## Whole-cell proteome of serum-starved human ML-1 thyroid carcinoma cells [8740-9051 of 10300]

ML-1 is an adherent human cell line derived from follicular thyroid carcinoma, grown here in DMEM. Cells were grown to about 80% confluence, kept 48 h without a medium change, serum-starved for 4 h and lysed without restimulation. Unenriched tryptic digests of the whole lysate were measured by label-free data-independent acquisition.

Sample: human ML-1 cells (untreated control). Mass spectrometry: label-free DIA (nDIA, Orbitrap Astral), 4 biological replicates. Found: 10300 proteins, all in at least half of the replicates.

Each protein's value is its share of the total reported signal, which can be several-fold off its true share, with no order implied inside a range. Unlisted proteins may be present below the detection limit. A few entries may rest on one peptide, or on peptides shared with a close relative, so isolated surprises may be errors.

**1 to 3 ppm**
ABCC10 (ATP-binding cassette sub-family C member 10); ACKR3 (Atypical chemokine receptor 3); ALG14 (UDP-N-acetylglucosamine transferase subunit ALG14); ALKBH3 (Alpha-ketoglutarate-dependent dioxygenase alkB homolog 3); ANKRD39 (Ankyrin repeat domain-containing protein 39); ANKS6 (Ankyrin repeat and SAM domain-containing protein 6); ANOS1 (Anosmin-1); ANXA9 (Annexin A9); ARF1 (ADP-ribosylation factor 1); ARHGAP19 (Rho GTPase-activating protein 19); ARHGAP39 (Rho GTPase-activating protein 39); ARHGEF37 (Rho guanine nucleotide exchange factor 37); ARL13B (ADP-ribosylation factor-like protein 13B); ARL16 (ADP-ribosylation factor-like protein 16); ATG10 (Ubiquitin-like-conjugating enzyme ATG10); ATP23 (Mitochondrial inner membrane protease ATP23 homolog); ATP7B (Copper-transporting ATPase 2); AXIN1 (Axin-1); B3GALNT2 (UDP-GalNAc:beta-1,3-N-acetylgalactosaminyltransferase 2); BLM (RecQ-like DNA helicase BLM); BMI1 (Polycomb complex protein BMI-1); BMPER (BMP-binding endothelial regulator protein); BTD (Biotinidase); BTG3 (Protein BTG3).
BTN3A3 (Butyrophilin subfamily 3 member A3); BUB1 (Mitotic checkpoint serine/threonine-protein kinase BUB1); C1orf159 (Uncharacterized protein C1orf159); C1orf216 (UPF0500 protein C1orf216); C1QTNF6 (Complement C1q tumor necrosis factor-related protein 6); C3orf33 (Protein C3orf33); CACHD1 (VWFA and cache domain-containing protein 1); CCDC142 (Coiled-coil domain-containing protein 142); CCNI (Cyclin-I); CCNQ (Cyclin-Q); CCR1 (C-C chemokine receptor type 1); CD14 (Monocyte differentiation antigen CD14); CD274 (Programmed cell death 1 ligand 1); CD40 (Tumor necrosis factor receptor superfamily member 5); CDC37L1 (Hsp90 co-chaperone Cdc37-like 1); CDC7 (Cell division cycle 7-related protein kinase); CDKN1A (Cyclin-dependent kinase inhibitor 1); CEP104 (Centrosomal protein of 104 kDa); CES4A (Carboxylesterase 4A); CFAP97 (Cilia- and flagella-associated protein 97); CGREF1 (Cell growth regulator with EF hand domain protein 1); CHIC2 (Cysteine-rich hydrophobic domain-containing protein 2); CHMP4C (Charged multivesicular body protein 4c); CHSY3 (Chondroitin sulfate synthase 3).
CISD3 (CDGSH iron-sulfur domain-containing protein 3, mitochondrial); CLMP (CXADR-like membrane protein); CNTN4 (Contactin-4); CNTN6 (Contactin-6); COX8A (Cytochrome c oxidase subunit 8A, mitochondrial); CPEB4 (Cytoplasmic polyadenylation element-binding protein 4); CPNE7 (Copine-7); CREB3L2 (Cyclic AMP-responsive element-binding protein 3-like protein 2); CRY2 (Cryptochrome-2); CSPP1 (Centrosome and spindle pole-associated protein 1); CST2 (Cystatin-SA); CUL9 (Cullin-9); CXXC4 (CXXC-type zinc finger protein 4); DAPL1 (Death-associated protein-like 1); DCBLD1 (Discoidin, CUB and LCCL domain-containing protein 1); DCLK2 (Serine/threonine-protein kinase DCLK2); DGCR2 (Integral membrane protein DGCR2/IDD); DGCR6 (Protein DGCR6); DHDDS (Dehydrodolichyl diphosphate synthase complex subunit DHDDS); DLC1 (Rho GTPase-activating protein 7); DMGDH (Dimethylglycine dehydrogenase, mitochondrial); DMRTA2 (Doublesex- and mab-3-related transcription factor A2); DNAJC22 (DnaJ homolog subfamily C member 22); DXO (Decapping and exoribonuclease protein).
DZIP3 (E3 ubiquitin-protein ligase DZIP3); EEIG1 (Early estrogen-induced gene 1 protein); EFNA5 (Ephrin-A5); EGR1 (Early growth response protein 1); ERICH1 (Glutamate-rich protein 1); EVI5L (EVI5-like protein); EYS (Protein eyes shut homolog); FAM13A (Protein FAM13A); FAM185A (Protein FAM185A); FAM50B (Protein FAM50B); FAT4 (Protocadherin Fat 4); FBXO6 (F-box only protein 6); FBXW4 (F-box/WD repeat-containing protein 4); FIZ1 (Flt3-interacting zinc finger protein 1); FMN1 (Formin-1); FMNL1 (Formin-like protein 1); FOSL1 (Fos-related antigen 1); FOXO3B (Forkhead box protein O3B); FOXRED2 (FAD-dependent oxidoreductase domain-containing protein 2); FRS2 (Fibroblast growth factor receptor substrate 2); FUOM (Fucose mutarotase); GAB2 (GRB2-associated-binding protein 2); GAREM1 (GRB2-associated and regulator of MAPK protein 1); GFOD1 (Glucose-fructose oxidoreductase domain-containing protein 1).
GGNBP2 (Gametogenetin-binding protein 2); GIMAP2 (GTPase IMAP family member 2); GMCL1 (Germ cell-less protein-like 1); GPBP1 (Vasculin); GPR137 (Integral membrane protein GPR137); GRK5 (G protein-coupled receptor kinase 5); HBP1 (HMG box-containing protein 1); HDAC10 (Polyamine deacetylase HDAC10); HERC6 (Probable E3 ubiquitin-protein ligase HERC6); HERPUD2 (Homocysteine-responsive endoplasmic reticulum-resident ubiquitin-like domain member 2 protein); HIVEP2 (Transcription factor HIVEP2); HLA-F (HLA class I histocompatibility antigen, alpha chain F); HOXB4 (Homeobox protein Hox-B4); HSD11B2 (11-beta-hydroxysteroid dehydrogenase type 2); HSPBAP1 (HSPB1-associated protein 1); HTD2 (Hydroxyacyl-thioester dehydratase type 2, mitochondrial); HYAL2 (Hyaluronidase-2); ICA1 (Islet cell autoantigen 1); ICOSLG (ICOS ligand); IGLON5 (IgLON family member 5); IKZF1 (DNA-binding protein Ikaros); IL27RA (Interleukin-27 receptor subunit alpha); ILDR2 (Immunoglobulin-like domain-containing receptor 2); ING5 (Inhibitor of growth protein 5).
INPP5J (Phosphatidylinositol 4,5-bisphosphate 5-phosphatase A); IRF7 (Interferon regulatory factor 7); JADE3 (Protein Jade-3); JPH2 (Junctophilin-2); KAT2B (Histone acetyltransferase KAT2B); KATNBL1 (KATNB1-like protein 1); KBTBD4 (Kelch repeat and BTB domain-containing protein 4); KBTBD6 (Kelch repeat and BTB domain-containing protein 6); KCTD17 (BTB/POZ domain-containing protein KCTD17); KCTD2 (BTB/POZ domain-containing protein KCTD2); KDM4C (Lysine-specific demethylase 4C); KDM6B (Lysine-specific demethylase 6B); KIF26B (Kinesin-like protein KIF26B); KIF3C (Kinesin-like protein KIF3C); KITLG (Kit ligand); KLHDC10 (Kelch domain-containing protein 10); KLHL12 (Kelch-like protein 12); KLHL20 (Kelch-like protein 20); KLHL8 (Kelch-like protein 8); LAYN (Layilin); LCOR (Ligand-dependent corepressor); LDHD (Probable D-lactate dehydrogenase, mitochondrial); LGALS9B (Galectin-9B); LOX (Protein-lysine 6-oxidase).
LRP11 (Low-density lipoprotein receptor-related protein 11); LRRC28 (Leucine-rich repeat-containing protein 28); LTBP2 (Latent-transforming growth factor beta-binding protein 2); MAFK (Transcription factor MafK); MAGEF1 (Melanoma-associated antigen F1); MAML2 (Mastermind-like protein 2); MAML3 (Mastermind-like protein 3); MAP3K11 (Mitogen-activated protein kinase kinase kinase 11); MARVELD2 (MARVEL domain-containing protein 2); MED26 (Mediator of RNA polymerase II transcription subunit 26); MEIS1 (Homeobox protein Meis1); METTL18 (Histidine protein methyltransferase 1 homolog); METTL25 (Probable methyltransferase-like protein 25); METTL8 (tRNA N(3)-cytidine methyltransferase METTL8, mitochondrial); MIER3 (Mesoderm induction early response protein 3); MIGA2 (Mitoguardin 2); MKRN1 (E3 ubiquitin-protein ligase makorin-1); MPPE1 (Metallophosphoesterase 1); MTF2 (Metal-response element-binding transcription factor 2); MUS81 (Structure-specific endonuclease subunit MUS81); MXD4 (Max dimerization protein 4); NAA60 (N-alpha-acetyltransferase 60); NAA80 (N-alpha-acetyltransferase 80); NCOA1 (Nuclear receptor coactivator 1).
NDST2 (Bifunctional heparan sulfate N-deacetylase/N-sulfotransferase 2); NEB (Nebulin); NEK4 (Serine/threonine-protein kinase Nek4); NELL2 (Protein kinase C-binding protein NELL2); NEMP2 (Nuclear envelope integral membrane protein 2); NFATC1 (Nuclear factor of activated T-cells, cytoplasmic 1); NFKBIE (NF-kappa-B inhibitor epsilon); NLRP1 (NACHT, LRR and PYD domains-containing protein 1); NPAT (Protein NPAT); NPRL2 (GATOR1 complex protein NPRL2); NSD1 (Histone-lysine N-methyltransferase, H3 lysine-36 specific); NUDT11 (Diphosphoinositol polyphosphate phosphohydrolase 3-beta); NUFIP1 (FMR1-interacting protein NUFIP1); NXT2 (NTF2-related export protein 2); ORM1 (Alpha-1-acid glycoprotein 1); OTUD5 (OTU domain-containing protein 5); PABPC5 (Polyadenylate-binding protein 5); PAOX (Peroxisomal N(1)-acetyl-spermine/spermidine oxidase); PASK (PAS domain-containing serine/threonine-protein kinase); PCBP3 (Poly(rC)-binding protein 3); PCDHA10 (Protocadherin alpha-10); PCDHB3 (Protocadherin beta-3); PCDHGA7 (Protocadherin gamma-A7); PDE7A (High affinity 3',5'-cyclic-AMP phosphodiesterase 7A).
PEX2 (Peroxisome biogenesis factor 2); PGAP2 (Acyltransferase PGAP2); PIGQ (Phosphatidylinositol N-acetylglucosaminyltransferase subunit Q); PIP5KL1 (Phosphatidylinositol 4-phosphate 5-kinase-like protein 1); PJA1 (E3 ubiquitin-protein ligase Praja-1); PLEKHA4 (Pleckstrin homology domain-containing family A member 4); PLEKHG5 (Pleckstrin homology domain-containing family G member 5); PLEKHS1 (Pleckstrin homology domain-containing family S member 1); PNMA8A (Paraneoplastic antigen-like protein 8A); POLD4 (DNA polymerase delta subunit 4); PRELID3B (PRELI domain containing protein 3B); PRR11 (Proline-rich protein 11); PSMC3IP (Homologous-pairing protein 2 homolog); PTGIS (Prostacyclin synthase); PTOV1 (Prostate tumor-overexpressed gene 1 protein); PTPRN (Receptor-type tyrosine-protein phosphatase-like N); PUS3 (tRNA pseudouridine(38/39) synthase); RAD51 (DNA repair protein RAD51 homolog 1); RAD51B (DNA repair protein RAD51 homolog 2); RASA4B (Ras GTPase-activating protein 4B); RCHY1 (RING finger and CHY zinc finger domain-containing protein 1); RESF1 (Retroelement silencing factor 1); RGS12 (Regulator of G-protein signaling 12); RIPOR2 (Rho family-interacting cell polarization regulator 2).
RNF138 (E3 ubiquitin-protein ligase RNF138); ROR2 (Tyrosine-protein kinase transmembrane receptor ROR2); RTEL1 (Regulator of telomere elongation helicase 1); RXYLT1 (Ribitol-5-phosphate xylosyltransferase 1); SCNM1 (Sodium channel modifier 1); SDCCAG8 (Serologically defined colon cancer antigen 8); SEMA6D (Semaphorin-6D); SENP5 (Sentrin-specific protease 5); SENP6 (Sentrin-specific protease 6); SGIP1 (SH3-containing GRB2-like protein 3-interacting protein 1); SLC22A4 (Solute carrier family 22 member 4); SLC25A30 (Kidney mitochondrial carrier protein 1); SLC2A13 (Proton myo-inositol cotransporter); SLC2A6 (Solute carrier family 2, facilitated glucose transporter member 6); SLC2A9 (Solute carrier family 2, facilitated glucose transporter member 9); SLC35A5 (UDP-sugar transporter protein SLC35A5); SLC35D2 (Nucleotide sugar transporter SLC35D2); SLC36A1 (Proton-coupled amino acid transporter 1); SLC39A3 (Zinc transporter ZIP3); SLC66A2 (Solute carrier family 66 member 2); SLC7A6OS (Probable RNA polymerase II nuclear localization protein SLC7A6OS); SLCO3A1 (Solute carrier organic anion transporter family member 3A1); SLFN13 (Schlafen family member 13); SMIM8 (Small integral membrane protein 8).
SMPD2 (Sphingomyelin phosphodiesterase 2); SNRNP35 (U11/U12 small nuclear ribonucleoprotein 35 kDa protein); SOX4 (Transcription factor SOX-4); SP2 (Transcription factor Sp2); SPP2 (Secreted phosphoprotein 24); SPRED2 (Sprouty-related, EVH1 domain-containing protein 2); SRSF8 (Serine/arginine-rich splicing factor 8); SS18L1 (Calcium-responsive transactivator); SSBP2 (Single-stranded DNA-binding protein 2); SSC4D (Scavenger receptor cysteine-rich domain-containing group B protein); SSX2 (Protein SSX2); STARD10 (START domain-containing protein 10); STARD4 (StAR-related lipid transfer protein 4); STK32C (Serine/threonine-protein kinase 32C); STX2 (Syntaxin-2); SYBU (Syntabulin); SYTL2 (Synaptotagmin-like protein 2); TBC1D12 (TBC1 domain family member 12); TCEAL9 (Transcription elongation factor A protein-like 9); TCF3 (Transcription factor E2-alpha); TCF7L1 (Transcription factor 7-like 1); TENT4A (Terminal nucleotidyltransferase 4A); TESK2 (Dual specificity testis-specific protein kinase 2); TFEB (Transcription factor EB).
TGFBR2 (TGF-beta receptor type-2); TGIF2 (Homeobox protein TGIF2); THBS4 (Thrombospondin-4); TINF2 (TERF1-interacting nuclear factor 2); TIRAP (Toll/interleukin-1 receptor domain-containing adapter protein); TLCD1 (TLC domain-containing protein 1); TMCC2 (Transmembrane and coiled-coil domains protein 2); TMEM127 (Transmembrane protein 127); TMEM138 (Transmembrane protein 138); TMEM143 (Transmembrane protein 143); TMEM161B (Transmembrane protein 161B); TMEM18 (Transmembrane protein 18); TMEM267 (Transmembrane protein 267); TNFRSF6B (Tumor necrosis factor receptor superfamily member 6B); TNKS2 (Poly [ADP-ribose] polymerase tankyrase-2); TOB2 (Protein Tob2); TRERF1 (Transcriptional-regulating factor 1); TRIM23 (E3 ubiquitin-protein ligase TRIM23); TRIM41 (E3 ubiquitin-protein ligase TRIM41); TRIM44 (Tripartite motif-containing protein 44); TRIM55 (Tripartite motif-containing protein 55); UNC13B (Protein unc-13 homolog B); UNC50 (Protein unc-50 homolog); USP35 (Ubiquitin carboxyl-terminal hydrolase 35).
USP43 (Ubiquitin carboxyl-terminal hydrolase 43); WASH6P (WAS protein family homolog 6); WDR53 (WD repeat-containing protein 53); WDR83 (WD repeat domain-containing protein 83); ZBED5 (Zinc finger BED domain-containing protein 5); ZBTB4 (Zinc finger and BTB domain-containing protein 4); ZBTB7A (Zinc finger and BTB domain-containing protein 7A); ZC3H12C (Probable ribonuclease ZC3H12C); ZCCHC24 (Zinc finger CCHC domain-containing protein 24); ZDHHC12 (Palmitoyltransferase ZDHHC12); ZDHHC14 (Palmitoyltransferase ZDHHC14); ZDHHC2 (Palmitoyltransferase ZDHHC2); ZNF174 (Zinc finger protein 174); ZNF3 (Zinc finger protein 3); ZNF417 (Zinc finger protein 417); ZNF467 (Zinc finger protein 467); ZNF503 (Zinc finger protein 503); ZNF524 (Zinc finger protein 524); ZNF564 (Zinc finger protein 564); ZNF696 (Zinc finger protein 696); ZNF724 (Zinc finger protein 724); ZNF777 (Zinc finger protein 777); ZNF783 (Zinc finger protein 783); ZNG1C/ZNG1E (Zinc-regulated GTPase metalloprotein activator 1C).